## Malate dehydrogenase (Os01g0649100) in Oryza sativa

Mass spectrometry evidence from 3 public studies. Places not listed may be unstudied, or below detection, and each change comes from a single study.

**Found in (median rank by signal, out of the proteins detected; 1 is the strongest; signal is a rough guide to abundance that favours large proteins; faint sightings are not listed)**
- seed	no. 190 of 6000 (1 study)
- cultured cells	no. 160 of 1900 (1 study)

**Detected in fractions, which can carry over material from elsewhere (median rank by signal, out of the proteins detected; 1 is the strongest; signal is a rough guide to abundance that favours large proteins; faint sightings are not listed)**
- mature grain, starch granules	no. 160 of 1200 (1 study)